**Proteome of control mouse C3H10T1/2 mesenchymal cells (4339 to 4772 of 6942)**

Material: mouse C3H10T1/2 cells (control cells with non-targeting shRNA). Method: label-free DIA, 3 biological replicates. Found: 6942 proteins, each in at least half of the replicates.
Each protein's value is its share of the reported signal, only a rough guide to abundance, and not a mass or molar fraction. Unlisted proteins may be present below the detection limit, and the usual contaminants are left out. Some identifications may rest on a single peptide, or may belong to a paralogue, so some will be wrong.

Cops7b (COP9 signalosome complex subunit 7b): 13 ppm; Cactin (Splicing factor Cactin): 13 ppm; Znf219 (Zinc finger protein 219): 13 ppm; Ttk (Dual specificity protein kinase TTK): 13 ppm; Il1rap (Interleukin-1 receptor accessory protein): 13 ppm; Nup43 (Nucleoporin Nup43): 13 ppm; Incenp (Inner centromere protein): 13 ppm; Klhl26 (Kelch-like protein 26): 13 ppm; Acd (Adrenocortical dysplasia protein): 13 ppm; Ranbp9 (Ran-binding protein 9): 13 ppm; Lama4 (Laminin subunit alpha-4): 13 ppm; Ipo8 (Importin-8): 13 ppm; Dph1 (2-(3-amino-3-carboxypropyl)histidine synthase subunit 1): 13 ppm; Commd4 (COMM domain-containing protein 4): 13 ppm; Ift122 (Intraflagellar transport protein 122 homolog): 13 ppm; Aldh5a1 (Succinate-semialdehyde dehydrogenase, mitochondrial): 13 ppm; Arb2a (Cotranscriptional regulator ARB2A): 13 ppm; Mtmr1 (Phosphatidylinositol-3-phosphate phosphatase MTMR1): 13 ppm; Bicc1 (Protein bicaudal C homolog 1): 13 ppm; Ccn2 (CCN family member 2): 13 ppm; Plekha2 (Pleckstrin homology domain-containing family A member 2): 13 ppm; Orc1 (Origin recognition complex subunit 1): 13 ppm.
Map2 (Microtubule-associated protein 2): 13 ppm; Bacc1 (BPTF-associated chromatin complex component 1): 13 ppm; Tep1 (Telomerase protein component 1): 13 ppm; Tp53bp2 (Apoptosis-stimulating of p53 protein 2): 13 ppm; Chka (Choline kinase alpha): 13 ppm; Agap1 (Arf-GAP with GTPase, ANK repeat and PH domain-containing protein 1): 13 ppm; Fbxo38 (F-box only protein 38): 13 ppm; Lysmd1/Lysmd2 (LysM and putative peptidoglycan-binding domain-containing protein 1): 13 ppm; Cxcl12 (Stromal cell-derived factor 1): 13 ppm; Ttf2 (Transcription termination factor 2): 13 ppm; Nadk (NAD kinase): 13 ppm; Ttf1 (Transcription termination factor 1): 13 ppm; Bri3bp (BRI3-binding protein): 13 ppm; Sf3b4 (Splicing factor 3B subunit 4): 13 ppm; Tst (Thiosulfate sulfurtransferase): 13 ppm; Rabgap1l (Rab GTPase-activating protein 1-like): 13 ppm; Sap18 (Histone deacetylase complex subunit SAP18): 13 ppm; Aldoc (Fructose-bisphosphate aldolase C): 13 ppm; Zeb2 (Zinc finger E-box-binding homeobox 2): 13 ppm; Micu1 (Calcium uptake protein 1, mitochondrial): 13 ppm; Tap2 (Antigen peptide transporter 2): 13 ppm; Psen2 (Presenilin-2): 13 ppm.
Nars2 (Asparaginyl-tRNA synthetase): 13 ppm; Syf2 (Pre-mRNA-splicing factor SYF2): 13 ppm; Tmem184b (Transmembrane protein 184B): 13 ppm; Vps50 (Syndetin): 13 ppm; Gpr89 (Golgi pH regulator): 13 ppm; Rhbdd1 (Rhomboid-related protein 4): 13 ppm; Lonp2 (Lon protease homolog 2, peroxisomal): 13 ppm; Cep170b (Centrosomal protein of 170 kDa protein B): 13 ppm; Rngtt (mRNA-capping enzyme): 13 ppm; Vps18 (Vacuolar protein sorting-associated protein 18 homolog): 13 ppm; Pik3r2 (Phosphatidylinositol 3-kinase regulatory subunit beta): 13 ppm; Brd3 (Bromodomain-containing protein 3): 13 ppm; Cnot4 (CCR4-NOT transcription complex subunit 4): 12 ppm; Gsdme (Gasdermin-E): 12 ppm; Mfsd1 (Lysosomal dipeptide transporter MFSD1): 12 ppm; Chek1 (Serine/threonine-protein kinase Chk1): 12 ppm; Atp2c1 (Calcium-transporting ATPase type 2C member 1): 12 ppm; Ska3 (SKA complex subunit 3): 12 ppm; Wdr33 (pre-mRNA 3' end processing protein WDR33): 12 ppm; Ltbp2 (Latent-transforming growth factor beta-binding protein 2): 12 ppm; Sfswap (Splicing factor, suppressor of white-apricot homolog): 12 ppm; Dstyk (Dual serine/threonine and tyrosine protein kinase): 12 ppm.
Ago4/Ago3 (Protein argonaute-4): 12 ppm; Tpp1 (Tripeptidyl-peptidase 1): 12 ppm; Trip6 (Thyroid receptor-interacting protein 6): 12 ppm; Yipf3 (Protein YIPF3): 12 ppm; Gpam (Glycerol-3-phosphate acyltransferase 1, mitochondrial): 12 ppm; Coq9 (Ubiquinone biosynthesis protein COQ9, mitochondrial): 12 ppm; Stxbp5 (Syntaxin-binding protein 5): 12 ppm; Tbc1d4 (TBC1 domain family member 4): 12 ppm; Usp34 (Ubiquitin carboxyl-terminal hydrolase 34): 12 ppm; Pole2 (DNA polymerase epsilon subunit 2): 12 ppm; Paox (Peroxisomal N(1)-acetyl-spermine/spermidine oxidase): 12 ppm; Znf431/Zfp120 (Zinc finger protein 431): 12 ppm; Lmf2 (Lipase maturation factor 2): 12 ppm; Rint1 (RAD50-interacting protein 1): 12 ppm; Uvrag (UV radiation resistance-associated protein): 12 ppm; Adam17 (Disintegrin and metalloproteinase domain-containing protein 17): 12 ppm; Chkb (Choline/ethanolamine kinase): 12 ppm; Fam76b (Protein FAM76B): 12 ppm; Rb1 (Retinoblastoma-associated protein): 12 ppm; Cdca5 (Sororin): 12 ppm; Tdp1 (Tyrosyl-DNA phosphodiesterase 1): 12 ppm; Srxn1 (Sulfiredoxin-1): 12 ppm.
Ncdn (Neurochondrin): 12 ppm; Stk38l (Serine/threonine-protein kinase 38-like): 12 ppm; Fmnl2 (Formin-like protein 2): 12 ppm; Wrnip1 (ATPase WRNIP1): 12 ppm; Acad11 (Acyl-CoA dehydrogenase family member 11): 12 ppm; Trim11 (E3 ubiquitin-protein ligase TRIM11): 12 ppm; Dyrk1a (Dual specificity tyrosine-phosphorylation-regulated kinase 1A): 12 ppm; Slc66a3 (Solute carrier family 66 member 3): 12 ppm; Phlda3 (Pleckstrin homology-like domain family A member 3): 12 ppm; Syde1 (Rho GTPase-activating protein SYDE1): 12 ppm; Rbl1 (Retinoblastoma-like protein 1): 12 ppm; Cbx5 (Chromobox protein homolog 5): 12 ppm; Gps2 (G protein pathway suppressor 2): 12 ppm; Nusap1 (Nucleolar and spindle-associated protein 1): 12 ppm; Tbcel (Tubulin-specific chaperone cofactor E-like protein): 12 ppm; Ect2 (Protein ECT2): 12 ppm; Lsm14a (Protein LSM14 homolog A): 12 ppm; Bub1b (Mitotic checkpoint serine/threonine-protein kinase BUB1 beta): 12 ppm; Gas2 (Growth arrest-specific protein 2): 12 ppm; Rmnd5a (E3 ubiquitin-protein ligase RMND5A): 12 ppm; Atp7a (Copper-transporting ATPase 1): 12 ppm; Dcaf11 (DDB1- and CUL4-associated factor 11): 12 ppm.
Camk1d (Calcium/calmodulin-dependent protein kinase type 1D): 12 ppm; Chchd4 (Mitochondrial intermembrane space import and assembly protein 40): 12 ppm; Mlycd (Malonyl-CoA decarboxylase, mitochondrial): 12 ppm; Ints10 (Integrator complex subunit 10): 12 ppm; Drosha (Ribonuclease 3): 12 ppm; Plcg1 (1-phosphatidylinositol 4,5-bisphosphate phosphodiesterase gamma-1): 12 ppm; Brd1 (Bromodomain-containing protein 1): 12 ppm; Ptcd2 (Pentatricopeptide repeat-containing protein 2, mitochondrial): 12 ppm; Fggy (FGGY carbohydrate kinase domain-containing protein): 12 ppm; Klhl22 (Kelch-like protein 22): 12 ppm; Ppp2r5b (Serine/threonine-protein phosphatase 2A 56 kDa regulatory subunit beta isoform): 12 ppm; N4bp1 (NEDD4-binding protein 1): 12 ppm; Rnd3 (Rho-related GTP-binding protein RhoE): 12 ppm; Zyg11b (Protein zyg-11 homolog B): 12 ppm; Nopchap1 (NOP protein chaperone 1): 12 ppm; Txnrd3 (Thioredoxin reductase 3): 12 ppm; Mettl6 (tRNA N(3)-cytidine methyltransferase METTL6): 12 ppm; Stmn2 (Stathmin-2): 12 ppm; Ckap2l (Cytoskeleton-associated protein 2-like): 12 ppm; Prc1 (Protein regulator of cytokinesis 1): 12 ppm; Topbp1 (DNA topoisomerase 2-binding protein 1): 12 ppm; Rtn4ip1 (NAD(P)H oxidoreductase RTN4IP1, mitochondrial): 12 ppm.
Hip1r (Huntingtin-interacting protein 1-related protein): 12 ppm; Serpinf1 (Pigment epithelium-derived factor): 12 ppm; FRRS1 (Ferric-chelate reductase 1): 12 ppm; Scamp3 (Secretory carrier-associated membrane protein 3): 12 ppm; Gnptg (N-acetylglucosamine-1-phosphotransferase subunit gamma): 12 ppm; Spin1 (Spindlin-1): 12 ppm; Sipa1l1 (Signal-induced proliferation-associated 1-like protein 1): 12 ppm; Polr3c (DNA-directed RNA polymerase III subunit RPC3): 12 ppm; Xpo6 (Exportin-6): 12 ppm; Abhd17b (Alpha/beta hydrolase domain-containing protein 17B): 12 ppm; Smg6 (Telomerase-binding protein EST1A): 12 ppm; Arhgap18 (Rho GTPase-activating protein 18): 12 ppm; Kbtbd4 (Kelch repeat and BTB domain-containing protein 4): 12 ppm; Pet117 (Protein PET117 homolog, mitochondrial): 12 ppm; Nudt22 (Uridine diphosphate glucose pyrophosphatase NUDT22): 12 ppm; Edil3 (EGF-like repeat and discoidin I-like domain-containing protein 3): 12 ppm; Bphl (Serine hydrolase BPHL): 12 ppm; Polr2i (DNA-directed RNA polymerase II subunit RPB9): 12 ppm; Rab8a (Ras-related protein Rab-8A): 12 ppm; Snip1 (Smad nuclear-interacting protein 1): 12 ppm; Btf3 (Transcription factor BTF3): 12 ppm; Tex2 (Testis-expressed protein 2): 12 ppm.
Zfp36l1 (mRNA decay activator protein ZFP36L1): 12 ppm; Ncoa3 (Nuclear receptor coactivator 3): 12 ppm; Pnpla8 (Calcium-independent phospholipase A2-gamma): 12 ppm; Fgfr1op2 (FGFR1 oncogene partner 2 homolog): 12 ppm; Amotl2 (Angiomotin-like protein 2): 12 ppm; Prr11 (Proline-rich protein 11): 12 ppm; Polr1f (DNA-directed RNA polymerase I subunit RPA43): 12 ppm; Tbp/Tbpl2 (TATA-box-binding protein): 12 ppm; Wdr35 (WD repeat-containing protein 35): 12 ppm; Rpap1 (RNA polymerase II-associated protein 1): 12 ppm; Tcf25 (Ribosome quality control complex subunit TCF25): 12 ppm; Cpeb4 (Cytoplasmic polyadenylation element-binding protein 4): 12 ppm; Ptpn21 (Tyrosine-protein phosphatase non-receptor type 21): 12 ppm; Slc9a8 (Sodium/hydrogen exchanger 8): 12 ppm; Lpgat1 (Acyl-CoA:lysophosphatidylglycerol acyltransferase 1): 12 ppm; Hdhd5 (Haloacid dehalogenase-like hydrolase domain-containing 5): 12 ppm; Macrod1 (ADP-ribose glycohydrolase MACROD1): 12 ppm; Helb (DNA helicase B): 12 ppm; C1qbp (Complement component 1 Q subcomponent-binding protein, mitochondrial): 12 ppm; Limd2 (LIM domain-containing protein 2): 12 ppm; Cmss1 (Protein CMSS1): 12 ppm; Sfmbt1 (Scm-like with four MBT domains protein 1): 12 ppm.
B4galt7 (Beta-1,4-galactosyltransferase 7): 12 ppm; Abcd4 (Lysosomal cobalamin transporter ABCD4): 12 ppm; Tonsl (Tonsoku-like protein): 12 ppm; Vps53 (Vacuolar protein sorting-associated protein 53 homolog): 12 ppm; Commd8 (COMM domain-containing protein 8): 12 ppm; Gpatch4 (G patch domain-containing protein 4): 12 ppm; Pigh (Phosphatidylinositol N-acetylglucosaminyltransferase subunit H): 12 ppm; Endog (Endonuclease G, mitochondrial): 12 ppm; Calcoco1 (Calcium-binding and coiled-coil domain-containing protein 1): 12 ppm; Pip5k1c (Phosphatidylinositol 4-phosphate 5-kinase type-1 gamma): 12 ppm; Ptprf/Ptprd (Receptor-type tyrosine-protein phosphatase F): 12 ppm; Pcf11 (Pre-mRNA cleavage complex 2 protein Pcf11): 12 ppm; Necap1 (Adaptin ear-binding coat-associated protein 1): 12 ppm; Tgfbrap1 (Transforming growth factor-beta receptor-associated protein 1): 12 ppm; Cenpu (Centromere protein U): 12 ppm; Parvb (Beta-parvin): 12 ppm; Gcc1 (GRIP and coiled-coil domain-containing protein 1): 12 ppm; Repin1/Znf771 (DNA-binding protein REPIN1): 12 ppm; Retreg2 (Reticulophagy regulator 2): 12 ppm; Rlig1 (RNA ligase 1): 12 ppm; Fzd2 (Frizzled-2): 12 ppm; Fam89b (Leucine repeat adapter protein 25): 12 ppm.
Obi1 (ORC ubiquitin ligase 1): 12 ppm; Cavin2 (Caveolae-associated protein 2): 12 ppm; Haus1 (HAUS augmin-like complex subunit 1): 12 ppm; Pisd (Phosphatidylserine decarboxylase proenzyme, mitochondrial): 12 ppm; Naa40 (N-alpha-acetyltransferase 40): 12 ppm; Timm8a1/Timm8a2 (Mitochondrial import inner membrane translocase subunit Tim8 A): 12 ppm; Actr1b (Beta-centractin): 12 ppm; Rab3d/Rab3c (Ras-related protein Rab-3D): 12 ppm; Scly (Selenocysteine lyase): 11 ppm; Stim2 (Stromal interaction molecule 2): 11 ppm; Plekhm2 (Pleckstrin homology domain-containing family M member 2): 11 ppm; Tbc1d2b (TBC1 domain family member 2B): 11 ppm; Cdc37l1 (Hsp90 co-chaperone Cdc37-like 1): 11 ppm; Eola1 (Protein EOLA1): 11 ppm; Taf5 (Transcription initiation factor TFIID subunit 5): 11 ppm; D2hgdh (D-2-hydroxyglutarate dehydrogenase, mitochondrial): 11 ppm; Fastkd5 (FAST kinase domain-containing protein 5, mitochondrial): 11 ppm; Fbn1 (Fibrillin-1): 11 ppm; Brat1 (Integrator complex assembly factor BRAT1): 11 ppm; Dis3l (DIS3-like exonuclease 1): 11 ppm; Clk3 (Dual specificity protein kinase CLK3): 11 ppm; Tstd3 (Thiosulfate sulfurtransferase/rhodanese-like domain-containing protein 3): 11 ppm.
Stx18 (Syntaxin-18): 11 ppm; Tmem161a (Transmembrane protein 161A): 11 ppm; Aptx (Aprataxin): 11 ppm; Glul (Glutamine synthetase): 11 ppm; Ankzf1 (tRNA endonuclease ANKZF1): 11 ppm; Usp40 (Ubiquitin carboxyl-terminal hydrolase 40): 11 ppm; Akr1b8 (Aldose reductase-related protein 2): 11 ppm; Lypla2 (Acyl-protein thioesterase 2): 11 ppm; Alg3 (Dol-P-Man:Man(5)GlcNAc(2)-PP-Dol alpha-1,3-mannosyltransferase): 11 ppm; Gorab (RAB6-interacting golgin): 11 ppm; Camkk2 (Calcium/calmodulin-dependent protein kinase kinase 2): 11 ppm; Man2b1 (Lysosomal alpha-mannosidase): 11 ppm; Scaf1 (Splicing factor, arginine/serine-rich 19): 11 ppm; Rnaseh2c (Ribonuclease H2 subunit C): 11 ppm; Tut1 (Speckle targeted PIP5K1A-regulated poly(A) polymerase): 11 ppm; Inpp5f (Phosphatidylinositide phosphatase SAC2): 11 ppm; Phf6 (PHD finger protein 6): 11 ppm; Rnf31 (E3 ubiquitin-protein ligase RNF31): 11 ppm; Phip/Brwd1 (PH-interacting protein): 11 ppm; Tmem45a (Transmembrane protein 45A): 11 ppm; Sra1 (Steroid receptor RNA activator 1): 11 ppm; Eef2k (Eukaryotic elongation factor 2 kinase): 11 ppm.
Armh3 (Armadillo-like helical domain-containing protein 3): 11 ppm; Nid1 (Nidogen-1): 11 ppm; Apbb2 (Amyloid beta precursor protein binding family B member 2): 11 ppm; Slc9a6/Slc9a7 (Sodium/hydrogen exchanger 6): 11 ppm; Fbxl20 (F-box/LRR-repeat protein 20): 11 ppm; Mastl (Serine/threonine-protein kinase greatwall): 11 ppm; Sap30 (Histone deacetylase complex subunit SAP30): 11 ppm; Nanp (N-acylneuraminate-9-phosphatase): 11 ppm; Uros (Uroporphyrinogen-III synthase): 11 ppm; Timp3 (Metalloproteinase inhibitor 3): 11 ppm; Abraxas1 (BRCA1-A complex subunit Abraxas 1): 11 ppm; Fut8 (Alpha-(1,6)-fucosyltransferase): 11 ppm; Erbb2 (Receptor tyrosine-protein kinase erbB-2): 11 ppm; Ep300/Crebbp (Histone acetyltransferase p300): 11 ppm; Camkk1 (Calcium/calmodulin-dependent protein kinase kinase 1): 11 ppm; Ap1s1 (AP-1 complex subunit sigma-1A): 11 ppm; Arhgap12 (Rho GTPase-activating protein 12): 11 ppm; Krtcap2 (Dolichyl-diphosphooligosaccharide--protein glycosyltransferase subunit KCP2): 11 ppm; Cers2 (Ceramide synthase 2): 11 ppm; Sdf4 (45 kDa calcium-binding protein): 11 ppm; Gpcpd1 (Glycerophosphocholine phosphodiesterase GPCPD1): 11 ppm; Deptor (DEP domain-containing mTOR-interacting protein): 11 ppm.
Tmem9b (Transmembrane protein 9B): 11 ppm; Pex11b (Peroxisomal membrane protein 11B): 11 ppm; Mindy3 (Ubiquitin carboxyl-terminal hydrolase MINDY-3): 11 ppm; Igbp1 (Immunoglobulin-binding protein 1): 11 ppm; Ubp1 (Upstream-binding protein 1): 11 ppm; Abl2 (Tyrosine-protein kinase ABL2): 11 ppm; Amdhd2 (N-acetylglucosamine-6-phosphate deacetylase): 11 ppm; Vnn1 (Pantetheinase): 11 ppm; Polr2d (DNA-directed RNA polymerase II subunit RPB4): 11 ppm; Ccdc137 (Coiled-coil domain-containing protein 137): 11 ppm; Scarb1 (Scavenger receptor class B member 1): 11 ppm; Sergef (Secretion-regulating guanine nucleotide exchange factor): 11 ppm; Rab4a (Ras-related protein Rab-4A): 11 ppm; Rexo2 (Oligoribonuclease, mitochondrial): 11 ppm; Q3TQI7 (Splicing factor C9orf78 homolog): 11 ppm; Galnt4 (Polypeptide N-acetylgalactosaminyltransferase 4): 11 ppm; Ikbip (Inhibitor of nuclear factor kappa-B kinase-interacting protein): 11 ppm; Rbm12b2 (RNA-binding protein 12B-B): 11 ppm; Hps5 (BLOC-2 complex member HPS5): 11 ppm; Synrg (Synergin gamma): 11 ppm; Vcan (Versican core protein): 11 ppm; Afg2b (ATPase family gene 2 protein homolog B): 11 ppm.
Rbfox3/Rbfox2/Rbfox1 (RNA binding protein fox-1 homolog 3): 11 ppm; Myo9a (Unconventional myosin-IXa): 11 ppm; Hira (Protein HIRA): 11 ppm; Mrpl34 (Large ribosomal subunit protein bL34m): 11 ppm; Stk11 (Serine/threonine-protein kinase STK11): 11 ppm; Phaf1 (Phagosome assembly factor 1): 11 ppm; Pdgfra (Platelet-derived growth factor receptor alpha): 11 ppm; Mapk7 (Mitogen-activated protein kinase 7): 11 ppm; Cdca8 (Borealin): 11 ppm; Dcaf6 (DDB1- and CUL4-associated factor 6): 11 ppm; Erlin1 (Erlin-1): 11 ppm; Senp1 (Sentrin-specific protease 1): 11 ppm; Cux1 (Protein CASP): 11 ppm; Chlsn (Cholesin): 11 ppm; Cbr4 (3-oxoacyl-[acyl-carrier-protein] reductase): 11 ppm; Znf830 (Zinc finger protein 830): 11 ppm; Srek1 (Splicing regulatory glutamine/lysine-rich protein 1): 11 ppm; Scmh1 (Polycomb protein SCMH1): 11 ppm; Col5a1 (Collagen alpha-1(V) chain): 11 ppm; Rad51ap1 (RAD51-associated protein 1): 11 ppm; Ap4m1 (AP-4 complex subunit mu-1): 11 ppm; Trappc9 (Trafficking protein particle complex subunit 9): 11 ppm.
Timm10 (Mitochondrial import inner membrane translocase subunit Tim10): 11 ppm; Ift25 (Intraflagellar transport protein 25 homolog): 11 ppm; Morf4l1 (Mortality factor 4-like protein 1): 11 ppm; Pask (PAS domain-containing serine/threonine-protein kinase): 11 ppm; Stk4 (Serine/threonine-protein kinase 4): 11 ppm; Brap (BRCA1-associated protein): 11 ppm; Mtm1 (Myotubularin): 11 ppm; Med24 (Mediator of RNA polymerase II transcription subunit 24): 11 ppm; Dpp8 (Dipeptidyl peptidase 8): 11 ppm; Mthfr (Methylenetetrahydrofolate reductase (NADPH)): 11 ppm; Iqcb1 (IQ calmodulin-binding motif-containing protein 1): 11 ppm; Lmcd1 (LIM and cysteine-rich domains protein 1): 11 ppm; Tvp23b (Golgi apparatus membrane protein TVP23 homolog B): 11 ppm; Itgb7 (Integrin beta-7): 11 ppm; Nsrp1 (Nuclear speckle splicing regulatory protein 1): 11 ppm; Aasdhppt (L-aminoadipate-semialdehyde dehydrogenase-phosphopantetheinyl transferase): 11 ppm; Slc7a6os (Probable RNA polymerase II nuclear localization protein SLC7A6OS): 11 ppm; Smc6 (Structural maintenance of chromosomes protein 6): 11 ppm; Cebpzos (Protein CEBPZOS): 11 ppm; Cenpe (Centromere-associated protein E): 11 ppm; Espl1 (Separin): 11 ppm; Trappc10 (Trafficking protein particle complex subunit 10): 11 ppm.
Vamp2 (Vesicle-associated membrane protein 2): 11 ppm; Chst14 (Carbohydrate sulfotransferase 14): 11 ppm; Churc1 (Protein Churchill): 11 ppm; Aurkaip1 (Small ribosomal subunit protein mS38): 11 ppm; Phc2 (Polyhomeotic-like protein 2): 11 ppm; Tlk2/Tlk1 (Serine/threonine-protein kinase tousled-like 2): 11 ppm; Eef1akmt4-Ece2/Eef1akmt4 (EEF1AKMT4-ECE2 readthrough transcript protein): 11 ppm; Mff (Mitochondrial fission factor): 11 ppm; Timm17b (Mitochondrial import inner membrane translocase subunit Tim17-B): 11 ppm; Phf10 (PHD finger protein 10): 11 ppm; Terf2 (Telomeric repeat-binding factor 2): 11 ppm; Pde3a (cGMP-inhibited 3',5'-cyclic phosphodiesterase 3A): 11 ppm; Ciapin1 (Anamorsin): 11 ppm; Ppp1r13l (RelA-associated inhibitor): 11 ppm; Wrap53 (Telomerase Cajal body protein 1): 11 ppm; Tpst1 (Protein-tyrosine sulfotransferase 1): 11 ppm; Arhgef25 (Rho guanine nucleotide exchange factor 25): 11 ppm; Tspan31 (Tetraspanin-31): 11 ppm; Ikbkg (NF-kappa-B essential modulator): 11 ppm; Arpc1a (Actin-related protein 2/3 complex subunit 1A): 11 ppm; Rbm15b (Putative RNA-binding protein 15B): 11 ppm; Lamb2 (Laminin subunit beta-2): 11 ppm.
Mcm3ap (Germinal-center associated nuclear protein): 11 ppm; Cdc6 (Cell division control protein 6 homolog): 11 ppm; Ca5b (Carbonic anhydrase 5B, mitochondrial): 11 ppm; Sars2 (Serine--tRNA ligase, mitochondrial): 11 ppm; Ubr7 (Putative E3 ubiquitin-protein ligase UBR7): 11 ppm; Paxip1 (PAX-interacting protein 1): 11 ppm; Septin6 (Septin-6): 11 ppm; Xpc (DNA repair protein complementing XP-C cells homolog): 11 ppm; Ndfip1 (NEDD4 family-interacting protein 1): 10 ppm; Unc5b (Netrin receptor UNC5B): 10 ppm; Alkbh6 (Probable RNA/DNA demethylase ALKBH6): 10 ppm; Myh14 (Myosin-14): 10 ppm; Polr3b (DNA-directed RNA polymerase III subunit RPC2): 10 ppm; Dock9 (Dedicator of cytokinesis protein 9): 10 ppm; Pwwp3b (PWWP domain-containing DNA repair factor 3B): 10 ppm; Kif20b (Kinesin-like protein KIF20B): 10 ppm; Mzt2 (Mitotic-spindle organizing protein 2): 10 ppm; Nelfa (Negative elongation factor A): 10 ppm; Atp6ap2 (Renin receptor): 10 ppm; Mars2 (Methionine--tRNA ligase, mitochondrial): 10 ppm; Sgo2a (Shugoshin 2A): 10 ppm; Cnot6l (CCR4-NOT transcription complex subunit 6-like): 10 ppm.
Add3 (Gamma-adducin): 10 ppm; Ube2l6 (Ubiquitin/ISG15-conjugating enzyme E2 L6): 10 ppm; Urgcp (Up-regulator of cell proliferation): 10 ppm; Vti1a (Vesicle transport through interaction with t-SNAREs homolog 1A): 10 ppm; Wdr7 (WD repeat-containing protein 7): 10 ppm; Cand2 (Cullin-associated NEDD8-dissociated protein 2): 10 ppm; Kbtbd2 (Kelch repeat and BTB domain-containing protein 2): 10 ppm; Sdhd (Succinate dehydrogenase [ubiquinone] cytochrome b small subunit, mitochondrial): 10 ppm; Echdc3 (Enoyl-CoA hydratase domain-containing protein 3, mitochondrial): 10 ppm; Cutc (Copper homeostasis protein cutC homolog): 10 ppm; Lrrc41 (Leucine-rich repeat-containing protein 41): 10 ppm; Hpse (Heparanase): 10 ppm; Sec14l1 (SEC14-like protein 1): 10 ppm; Custos (Protein CUSTOS): 10 ppm; Stim1 (Stromal interaction molecule 1): 10 ppm; Sass6 (Spindle assembly abnormal protein 6 homolog): 10 ppm; Chm (Rab proteins geranylgeranyltransferase component A 1): 10 ppm; Pdpr (Pyruvate dehydrogenase phosphatase regulatory subunit, mitochondrial): 10 ppm; Spice1 (Spindle and centriole-associated protein 1): 10 ppm; Wwp2 (NEDD4-like E3 ubiquitin-protein ligase WWP2): 10 ppm; Paat (ATPase PAAT): 10 ppm; Coq5 (2-methoxy-6-polyprenyl-1,4-benzoquinol methylase, mitochondrial): 10 ppm.
Zbed3 (Zinc finger BED domain-containing protein 3): 10 ppm; Spindoc (Spindlin interactor and repressor of chromatin-binding protein): 10 ppm; Dym (Dymeclin): 10 ppm; Ell (RNA polymerase II elongation factor ELL): 10 ppm; Pex7 (Peroxisomal targeting signal 2 receptor): 10 ppm; Txndc11 (Thioredoxin domain-containing protein 11): 10 ppm; Rilpl1 (RILP-like protein 1): 10 ppm; Prkd2 (Serine/threonine-protein kinase D2): 10 ppm; Ccnd3 (G1/S-specific cyclin-D3): 10 ppm; Tti2 (TELO2-interacting protein 2): 10 ppm; Man1a1 (Mannosyl-oligosaccharide 1,2-alpha-mannosidase IA): 10 ppm; Cenph (Centromere protein H): 10 ppm; Gpn1 (GPN-loop GTPase 1): 10 ppm; Pafah2 (Platelet-activating factor acetylhydrolase 2, cytoplasmic): 10 ppm; Sdhaf2 (Succinate dehydrogenase assembly factor 2, mitochondrial): 10 ppm; Med19 (Mediator of RNA polymerase II transcription subunit 19): 10 ppm; Gen1 (Flap endonuclease GEN homolog 1): 10 ppm; Osmr (Oncostatin-M-specific receptor subunit beta): 10 ppm; Slc38a10 (Solute carrier family 38 member 10): 10 ppm; Pacs1 (Phosphofurin acidic cluster sorting protein 1): 10 ppm; Kctd9 (BTB/POZ domain-containing protein KCTD9): 10 ppm; Aup1 (Lipid droplet-regulating VLDL assembly factor AUP1): 10 ppm.
Elmod2 (ELMO domain-containing protein 2): 10 ppm; Ajuba (LIM domain-containing protein ajuba): 10 ppm; Trmt11 (tRNA (guanine(10)-N(2))-methyltransferase TRMT11): 10 ppm; Kansl3 (KAT8 regulatory NSL complex subunit 3): 10 ppm; Cuedc2 (CUE domain-containing protein 2): 10 ppm; Wac (WW domain-containing adapter protein with coiled-coil): 10 ppm; Vma22 (Vacuolar ATPase assembly protein VMA22): 10 ppm; Tmbim6 (Bax inhibitor 1): 10 ppm; Rpusd4 (Pseudouridylate synthase RPUSD4, mitochondrial): 10 ppm; Phc3 (Polyhomeotic-like protein 3): 10 ppm; Selenos (Selenoprotein S): 10 ppm; Plk2/Plk3 (Serine/threonine-protein kinase PLK2): 10 ppm; Nmnat1 (Nicotinamide/nicotinic acid mononucleotide adenylyltransferase 1): 10 ppm; Ube2g1 (Ubiquitin-conjugating enzyme E2 G1): 10 ppm; Zdhhc6 (Palmitoyltransferase ZDHHC6): 10 ppm; Trappc6a (Trafficking protein particle complex subunit 6A): 10 ppm.